## CUL5 (CULLIN_2 domain-containing protein) in Gallus gallus

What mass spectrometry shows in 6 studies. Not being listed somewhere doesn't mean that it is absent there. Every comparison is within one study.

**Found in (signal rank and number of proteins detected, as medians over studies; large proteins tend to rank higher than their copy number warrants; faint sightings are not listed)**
- breast muscle | no. 650 of 1300 (1 study)
- chondrogenic micromass culture | no. 2400 of 5900 (1 study)
- brain | no. 2600 of 6300 (1 study)
- liver | no. 2800 of 5300 (1 study)
- DT40 cells | no. 3000 of 6100 (1 study)
- midbrain | no. 3200 of 5800 (1 study)

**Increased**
- chondrogenic micromass cultures from chicken embryonic limb bud chondroprogenitor cells; day 6 vs day 1 of chondrogenic culture: 1.7x (n=3)